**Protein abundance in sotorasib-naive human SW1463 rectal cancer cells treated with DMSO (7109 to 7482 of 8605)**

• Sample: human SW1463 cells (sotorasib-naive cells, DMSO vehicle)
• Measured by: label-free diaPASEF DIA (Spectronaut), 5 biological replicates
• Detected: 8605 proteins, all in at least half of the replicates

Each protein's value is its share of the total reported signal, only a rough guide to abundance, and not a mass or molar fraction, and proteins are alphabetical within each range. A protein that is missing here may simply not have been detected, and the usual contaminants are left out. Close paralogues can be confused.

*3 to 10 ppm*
ABCA13 (ATP-binding cassette sub-family A member 13); ABCA3 (Phospholipid-transporting ATPase ABCA3); ABCC6 (ATP-binding cassette sub-family C member 6); ABL1 (Tyrosine-protein kinase ABL1); ACCS (1-aminocyclopropane-1-carboxylate synthase-like protein 1); ACTL8 (Actin-like protein 8); ACTN3 (Actinin alpha 3); ADCY6 (Adenylate cyclase type 6); ADGRG7 (Adhesion G-protein coupled receptor G7); AEBP2 (Zinc finger protein AEBP2); AFAP1 (Actin filament-associated protein 1); AJUBA (LIM domain-containing protein ajuba); ALAS1 (5-aminolevulinate synthase, non-specific, mitochondrial); ALDOB (Fructose-bisphosphate aldolase B); ALG10/ALG10B (Dol-P-Glc:Glc(2)Man(9)GlcNAc(2)-PP-Dol alpha-1,2-glucosyltransferase); ALK (ALK tyrosine kinase receptor); ALKBH3 (Alpha-ketoglutarate-dependent dioxygenase alkB homolog 3); ALMS1 (Centrosome-associated protein ALMS1); ANAPC16 (Anaphase-promoting complex subunit 16); ANKRD44 (Serine/threonine-protein phosphatase 6 regulatory ankyrin repeat subunit B); ANKRD46 (Ankyrin repeat domain-containing protein 46); ANTXR1 (Anthrax toxin receptor 1); AP4B1 (AP-4 complex subunit beta-1); APBB2 (Amyloid beta precursor protein binding family B member 2); APEX2 (DNA-(apurinic or apyrimidinic site) endonuclease 2); APOBEC3C (DNA dC->dU-editing enzyme APOBEC-3C); ARHGEF28 (Rho guanine nucleotide exchange factor 28); ARID3A (AT-rich interactive domain-containing protein 3A).
ARID5B (AT-rich interactive domain-containing protein 5B); ARL13B (ADP-ribosylation factor-like protein 13B); ARV1 (Protein ARV1); ASB6 (Ankyrin repeat and SOCS box protein 6); ASB9 (Ankyrin repeat and SOCS box protein 9); ASXL2 (Putative Polycomb group protein ASXL2); ATAD5 (ATPase family AAA domain-containing protein 5); ATAT1 (Alpha-tubulin N-acetyltransferase 1); ATG4C (Cysteine protease ATG4C); ATP7A (Copper-transporting ATPase 1); ATRN (Attractin); AVEN (Cell death regulator Aven); AZI2 (5-azacytidine-induced protein 2); B3GLCT (Beta-1,3-glucosyltransferase); B4GALT3 (Beta-1,4-galactosyltransferase 3); BANP (Protein BANP); BARD1 (BRCA1-associated RING domain protein 1); BBLN (Bublin coiled-coil protein); BCL11B (B-cell lymphoma/leukemia 11B); BHLHA15 (Class A basic helix-loop-helix protein 15); BRCA2 (Breast cancer type 2 susceptibility protein); BRD9 (Bromodomain-containing protein 9); BRF1 (Transcription factor IIIB 90 kDa subunit); BRIP1 (Fanconi anemia group J protein); C1RL (Complement C1r subcomponent-like protein); C3orf33 (Protein C3orf33); C6orf120 (UPF0669 protein C6orf120); CA1 (Carbonic anhydrase 1).
CADPS (Calcium-dependent secretion activator 1); CAMK1 (Calcium/calmodulin-dependent protein kinase type 1); CAPN15 (Calpain-15); CARD10 (Caspase recruitment domain-containing protein 10); CASP1 (Caspase-1); CASTOR1 (Cytosolic arginine sensor for mTORC1 subunit 1); CCDC88C (Protein Daple); CCNA2 (Cyclin-A2); CCNDBP1 (Cyclin-D1-binding protein 1); CDC26 (Anaphase-promoting complex subunit CDC26); CDHR5 (Cadherin-related family member 5); CDK17 (Cyclin-dependent kinase 17); CDKN2C (Cyclin-dependent kinase 4 inhibitor C); CDR2 (Cerebellar degeneration-related protein 2); CENPA (Histone H3-like centromeric protein A); CENPI (Centromere protein I); CENPK (Centromere protein K); CENPT (Centromere protein T); CENPU (Centromere protein U); CEP85 (Centrosomal protein of 85 kDa); CFL2 (Cofilin-2); CHD6 (Chromodomain-helicase-DNA-binding protein 6); CHKB (Choline/ethanolamine kinase); CHP2 (Calcineurin B homologous protein 2); CHPF (Chondroitin sulfate synthase 2); CIC (Protein capicua homolog); CIR1 (Corepressor interacting with RBPJ 1); CLASRP (CLK4-associating serine/arginine rich protein).
CNNM2 (Metal transporter CNNM2); CNST (Consortin); COL6A1 (Collagen alpha-1(VI) chain); COP1 (E3 ubiquitin-protein ligase COP1); CRABP2 (Cellular retinoic acid-binding protein 2); CRTC1 (CREB-regulated transcription coactivator 1); CRYM (Ketimine reductase mu-crystallin); CSNK1E (Casein kinase I isoform epsilon); CSNK1G1 (Casein kinase I isoform gamma-1); CTDNEP1 (CTD nuclear envelope phosphatase 1); CUL9 (Cullin-9); CYB561A3 (Lysosomal membrane ascorbate-dependent ferrireductase CYB561A3); CYB5R2 (NADH-cytochrome b5 reductase 2); CYLD (Ubiquitin carboxyl-terminal hydrolase CYLD); DAB2IP (Disabled homolog 2-interacting protein); DCAF12 (DDB1- and CUL4-associated factor 12); DDHD1 (Phospholipase DDHD1); DGCR8 (Microprocessor complex subunit DGCR8); DHX34 (Probable ATP-dependent RNA helicase DHX34); DIS3L (DIS3-like exonuclease 1); DISP2 (Protein dispatched homolog 2); DMXL2 (DmX-like protein 2); DNAJC25 (DnaJ homolog subfamily C member 25); DNHD1 (Dynein heavy chain domain-containing protein 1); DNM1 (Dynamin-1); DPH7 (Diphthine methyltransferase); DPYSL3 (Dihydropyrimidinase-related protein 3); DTD2 (D-aminoacyl-tRNA deacylase 2).
DTL (Denticleless protein homolog); DVL3 (Segment polarity protein dishevelled homolog DVL-3); DYNC2H1 (Cytoplasmic dynein 2 heavy chain 1); DYNC2LI1 (Cytoplasmic dynein 2 light intermediate chain 1); ECI2 (Enoyl-CoA delta isomerase 2); EIF2AK1 (Eukaryotic translation initiation factor 2-alpha kinase 1); ELF2 (ETS-related transcription factor Elf-2); ELOF1 (Transcription elongation factor 1 homolog); EME1 (Structure-specific endonuclease subunit EME1); EPB41L3 (Erythrocyte membrane protein band 4.1 like 3); EPG5 (Ectopic P granules protein 5 homolog); ERF (ETS domain-containing transcription factor ERF); ESPL1 (Separin); ETV3 (ETS translocation variant 3); EXT2 (Exostosin-2); FAM111A (Serine protease FAM111A); FAM171A1 (Protein FAM171A1); FAM210B (Protein FAM210B, mitochondrial); FAM76A (Protein FAM76A); FBRS (Fibrosin); FBXL3 (F-box/LRR-repeat protein 3); FBXL4 (F-box/LRR-repeat protein 4); FBXO30 (F-box only protein 30); FBXO9 (F-box only protein 9); FEZ2 (Fasciculation and elongation protein zeta-2); FICD (Protein adenylyltransferase FICD); FOXJ2 (Forkhead box protein J2); FOXRED2 (FAD-dependent oxidoreductase domain-containing protein 2).
FSD1L (FSD1-like protein); GALNT10 (Polypeptide N-acetylgalactosaminyltransferase 10); GATAD1 (GATA zinc finger domain-containing protein 1); GCNT1 (Beta-1,3-galactosyl-O-glycosyl-glycoprotein beta-1,6-N-acetylglucosaminyltransferase); GEN1 (Flap endonuclease GEN homolog 1); GFER (FAD-linked sulfhydryl oxidase ALR); GLOD5 (Glyoxalase domain-containing protein 5); GMNN (Geminin); GNA12 (Guanine nucleotide-binding protein subunit alpha-12); GPBP1L1 (Vasculin-like protein 1); GSE1 (Genetic suppressor element 1); GTF2H5 (General transcription factor IIH subunit 5); GZF1 (GDNF-inducible zinc finger protein 1); HMG20B (SWI/SNF-related matrix-associated actin-dependent regulator of chromatin subfamily E member 1-related); HYAL2 (Hyaluronidase-2); HYCC2 (Hyccin 2); IFT172 (Intraflagellar transport protein 172 homolog); IFT88 (Intraflagellar transport protein 88 homolog); IKBIP (Inhibitor of nuclear factor kappa-B kinase-interacting protein); INPP5A (Inositol polyphosphate-5-phosphatase A); IQCA1 (Dynein regulatory complex protein 11); IRF2 (Interferon regulatory factor 2); IRS1 (Insulin receptor substrate 1); JAG2 (Protein jagged-2); KAT14 (Cysteine-rich protein 2-binding protein); KAT5 (Histone acetyltransferase KAT5); KCTD12 (BTB/POZ domain-containing protein KCTD12); KCTD3 (BTB/POZ domain-containing protein KCTD3).
KDM3A (Lysine-specific demethylase 3A); KIAA0586 (Protein TALPID3); KIAA1671 (Uncharacterized protein KIAA1671); KIF18B (Kinesin-like protein KIF18B); KLHL42 (Kelch-like protein 42); KLK11 (Kallikrein-11); KNSTRN (Small kinetochore-associated protein); LARP1B (La ribonucleoprotein 1B); LGALS1 (Galectin-1); LMBRD1 (Lysosomal cobalamin transport escort protein LMBD1); LPIN2 (Phosphatidate phosphatase LPIN2); LZTR1 (Leucine-zipper-like transcriptional regulator 1); MAD2L2 (Mitotic spindle assembly checkpoint protein MAD2B); MAFK (Transcription factor MafK); MALT1 (Mucosa-associated lymphoid tissue lymphoma translocation protein 1); MAP3K3 (Mitogen-activated protein kinase kinase kinase 3); MAP3K6 (Mitogen-activated protein kinase kinase kinase 6); MAP4K3 (Mitogen-activated protein kinase kinase kinase kinase 3); MAP7D3 (MAP7 domain-containing protein 3); MBOAT2 (Membrane-bound glycerophospholipid O-acyltransferase 2); MBTPS2 (Membrane-bound transcription factor site-2 protease); MCL1 (Induced myeloid leukemia cell differentiation protein Mcl-1); MCRIP1 (Mapk-regulated corepressor-interacting protein 1); MCUB (Calcium uniporter regulatory subunit MCUb, mitochondrial); MED29 (Mediator of RNA polymerase II transcription subunit 29); MFSD9 (Major facilitator superfamily domain-containing protein 9); MIDEAS (Mitotic deacetylase associated SANT domain protein); MLXIP (MLX-interacting protein).
MRC2 (C-type mannose receptor 2); MSANTD2 (Myb/SANT-like DNA-binding domain-containing protein 2); MSL2 (E3 ubiquitin-protein ligase MSL2); MSN (Moesin); MT2A (Metallothionein-2); MTMR8 (Phosphatidylinositol-3,5-bisphosphate 3-phosphatase MTMR8); MTNAP1 (Mitochondrial nucleoid-associated protein 1); MTUS1 (Microtubule-associated tumor suppressor 1); MYH6 (Myosin-6); NAAA (N-acylethanolamine-hydrolyzing acid amidase); NACC2 (Nucleus accumbens-associated protein 2); NAPB (Beta-soluble NSF attachment protein); NAV1 (Neuron navigator 1); NCOA3 (Nuclear receptor coactivator 3); NEB (Nebulin); NEK4 (Serine/threonine-protein kinase Nek4); NFKBIE (NF-kappa-B inhibitor epsilon); NIPA1 (Magnesium transporter NIPA1); NKIRAS1 (NF-kappa-B inhibitor-interacting Ras-like protein 1); NMT2 (Glycylpeptide N-tetradecanoyltransferase 2); NOTCH1 (Neurogenic locus notch homolog protein 1); NR3C1 (Glucocorticoid receptor); NRBP2 (Nuclear receptor-binding protein 2); NUDT13 (NAD(P)H pyrophosphatase NUDT13, mitochondrial); NUS1 (Dehydrodolichyl diphosphate synthase complex subunit NUS1); OAS1 (2'-5'-oligoadenylate synthase 1); P3H3 (Prolyl 3-hydroxylase 3); PACSIN3 (Protein kinase C and casein kinase substrate in neurons protein 3).
PASK (PAS domain-containing serine/threonine-protein kinase); PCYOX1L (Prenylcysteine oxidase 1-like); PDE3B (cGMP-inhibited 3',5'-cyclic phosphodiesterase 3B); PGAP1 (GPI inositol-deacylase); PGM2L1 (Glucose 1,6-bisphosphate synthase); PHEX (Phosphate-regulating neutral endopeptidase PHEX); PHF12 (PHD finger protein 12); PIGN (GPI ethanolamine phosphate transferase 1); PIGQ (Phosphatidylinositol N-acetylglucosaminyltransferase subunit Q); PITPNC1 (Cytoplasmic phosphatidylinositol transfer protein 1); PLXND1 (Plexin-D1); POMT2 (Protein O-mannosyl-transferase 2); PPP1R35 (Protein phosphatase 1 regulatory subunit 35); PRDM2 (PR domain zinc finger protein 2); PRELP (Prolargin); PRKAG2 (5'-AMP-activated protein kinase subunit gamma-2); PRMT9 (Protein arginine N-methyltransferase 9); PRNP (Major prion protein); PRODH (Proline dehydrogenase 1, mitochondrial); PRR11 (Proline-rich protein 11); PRR14L (Protein PRR14L); PSEN2 (Presenilin-2); PSMC3IP (Homologous-pairing protein 2 homolog); PTK2B (Protein-tyrosine kinase 2-beta); PTPRD (Receptor-type tyrosine-protein phosphatase delta); PWWP2A (PWWP domain-containing protein 2A); R3HCC1L (Coiled-coil domain-containing protein R3HCC1L); RAB11FIP4 (Rab11 family-interacting protein 4).
RAB11FIP5 (RAB11 family interacting protein 5); RAB6B (Ras-related protein Rab-6B); RAB8B (Ras-related protein Rab-8B); RABL2A/RABL2B (Rab-like protein 2A); RALBP1 (RalA-binding protein 1); RAMAC (RNA guanine-N7 methyltransferase activating subunit); RASA4 (Ras GTPase-activating protein 4); RELB (RELB proto-oncogene, NF-kB subunit); RFLNA (Refilin-A); RFWD3 (E3 ubiquitin-protein ligase RFWD3); RGL1 (Ral guanine nucleotide dissociation stimulator-like 1); RILP (Rab-interacting lysosomal protein); RILPL2 (RILP-like protein 2); RIPOR1 (Rho family-interacting cell polarization regulator 1); RNF138 (E3 ubiquitin-protein ligase RNF138); RNF139 (E3 ubiquitin-protein ligase RNF139); RUFY3 (Protein RUFY3); RXRA (Retinoic acid receptor RXR-alpha); SECISBP2 (Selenocysteine insertion sequence-binding protein 2); SEMA3C (Semaphorin-3C); SEMG1 (Semenogelin-1); SERPINA4 (Kallistatin); SETD9 (SET domain-containing protein 9); SGK2 (Serum/glucocorticoid regulated kinase 2); SGPP1 (Sphingosine-1-phosphate phosphatase 1); SGSM3 (Small G protein signaling modulator 3); SIAH1 (E3 ubiquitin-protein ligase SIAH1); SIPA1L1 (Signal-induced proliferation-associated 1-like protein 1).
SKA2 (Spindle and kinetochore-associated protein 2); SLC15A4 (Solute carrier family 15 member 4); SLC25A16 (Solute carrier family 25 member 16); SLC2A10 (Solute carrier family 2, facilitated glucose transporter member 10); SLC38A10 (Solute carrier family 38 member 10); SLC39A9 (Zinc transporter ZIP9); SLC6A19 (Sodium-dependent neutral amino acid transporter B(0)AT1); SLC7A8 (Large neutral amino acids transporter small subunit 2); SMUG1 (Single-strand selective monofunctional uracil DNA glycosylase); SNRNP35 (U11/U12 small nuclear ribonucleoprotein 35 kDa protein); SNX14 (Sorting nexin 14); SORBS3 (Vinexin); SPA17 (Sperm surface protein Sp17); SPPL2A (Signal peptide peptidase-like 2A); SREK1IP1 (Protein SREK1IP1); SS18 (Protein SSXT); STMN3 (Stathmin-3); STRA6 (Receptor for retinol uptake STRA6); SUOX (Sulfite oxidase, mitochondrial); SUV39H1 (Histone-lysine N-methyltransferase SUV39H1); SYDE1 (Rho GTPase-activating protein SYDE1); SYTL2 (Synaptotagmin like 2); TAB2 (TGF-beta-activated kinase 1 and MAP3K7-binding protein 2); TAGLN3 (Transgelin-3); TANC2 (Protein TANC2); TBC1D2 (TBC1 domain family member 2A); TBC1D22B (TBC1 domain family member 22B); TBC1D7 (TBC1 domain family member 7).
TBCK (TBC domain-containing protein kinase-like protein); TCEAL1 (Transcription elongation factor A protein-like 1); TCEAL4 (Transcription elongation factor A protein-like 4); TCP11L1 (T-complex protein 11-like protein 1); TECPR2 (Tectonin beta-propeller repeat-containing protein 2); TEDC1 (Tubulin epsilon and delta complex protein 1); TENT4A (Terminal nucleotidyltransferase 4A); TGDS (dTDP-D-glucose 4,6-dehydratase); THNSL2 (Threonine synthase-like 2); THUMPD2 (U6 snRNA (guanine-N(2))-methyltransferase THUMPD2); TIGD2 (Tigger transposable element-derived protein 2); TJAP1 (Tight junction-associated protein 1); TK2 (Thymidine kinase 2, mitochondrial); TLCD1 (TLC domain-containing protein 1); TLK1 (Serine/threonine-protein kinase tousled-like 1); TMEM101 (Transmembrane protein 101); TMEM14B (Transmembrane protein 14B); TMEM184A (Transmembrane protein 184A); TMEM69 (Transmembrane protein 69); TNFAIP8 (Tumor necrosis factor alpha-induced protein 8); TNFRSF1B (Tumor necrosis factor receptor superfamily member 1B); TNFRSF6B (Tumor necrosis factor receptor superfamily member 6B); TNK2 (Activated CDC42 kinase 1); TNRC6B (Trinucleotide repeat-containing gene 6B protein); TOPORS (E3 ubiquitin-protein ligase Topors); TP53BP2 (Apoptosis-stimulating of p53 protein 2); TP63 (Tumor protein 63); TRIM11 (E3 ubiquitin-protein ligase TRIM11).
TRIM38 (E3 ubiquitin-protein ligase TRIM38); TRPM7 (Transient receptor potential cation channel subfamily M member 7); TSC22D2 (TSC22 domain family protein 2); TSC22D4 (TSC22 domain family protein 4); TTF1 (Transcription termination factor 1); TUFT1 (Tuftelin); TULP3 (Tubby-related protein 3); UBN2 (Ubinuclein-2); UBXN8 (UBX domain-containing protein 8); UGT2B17 (UDP-glucuronosyltransferase 2B17); ULBP2 (UL16-binding protein 2); USP1 (Ubiquitin carboxyl-terminal hydrolase 1); VPS13B (Intermembrane lipid transfer protein VPS13B); VPS37A (Vacuolar protein sorting-associated protein 37A); VPS54 (Vacuolar protein sorting-associated protein 54); WDR54 (WD repeat-containing protein 54); WWC1 (Protein KIBRA); WWC2 (Protein WWC2); XXYLT1 (Xyloside xylosyltransferase 1); ZBTB1 (Zinc finger and BTB domain-containing protein 1); ZBTB40 (Zinc finger and BTB domain-containing protein 40); ZC3H12A (Endoribonuclease ZC3H12A); ZCCHC17 (Zinc finger CCHC domain-containing protein 17); ZDHHC7 (Palmitoyltransferase ZDHHC7); ZFAND3 (AN1-type zinc finger protein 3); ZFHX3 (Zinc finger homeobox protein 3); ZFPM1 (Zinc finger protein ZFPM1); ZFY (Zinc finger Y-chromosomal protein).
ZHX1-C8orf76/C8orf76 (Zinc fingers and homeoboxes protein 1, isoform 2); ZIC2 (Zinc finger protein ZIC 2); ZNF146 (Zinc finger protein OZF); ZNF277 (Zinc finger protein 277); ZNF414 (Zinc finger protein 414); ZNF572 (Zinc finger protein 572); ZNF592 (Zinc finger protein 592); ZNF608 (Zinc finger protein 608); ZNF609 (Zinc finger protein 609); ZNF740 (Zinc finger protein 740).